Guanine nucleotide-binding protein G(I)/G(S)/G(O) subunit gamma-T2 (GNGT2) in Homo sapiens

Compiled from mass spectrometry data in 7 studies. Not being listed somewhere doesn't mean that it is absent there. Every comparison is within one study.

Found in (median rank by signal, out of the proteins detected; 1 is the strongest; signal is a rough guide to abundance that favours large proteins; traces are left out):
neural retina | #300 of 810 (1 study)
iPSC-derived microglia | #2200 of 6500 (1 study)
iPSC-derived macrophages | #5500 of 9100 (1 study)

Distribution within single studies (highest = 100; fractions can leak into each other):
TALL-104 cells 100, CCRF-SB cells 60, COG-LL-356h cells 41, CCRF-HSB-2 cells 37, down to Jurkat cells 4

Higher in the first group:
primary B cells isolated from human peripheral blood and cultured; EBV infection (4 days) vs uninfected: 1.6-fold (n=3)

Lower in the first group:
human WERI-RB1 retinoblastoma cells; etoposide-resistant WERI-ETOR vs parental WERI-RB1: 8-fold (n=5)

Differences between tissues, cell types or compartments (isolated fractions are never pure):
extracellular vesicles from conditioned medium of human Jurkat cells; 100,000 g pellet vs 10,000 g pellet: 2.3-fold higher (n=3)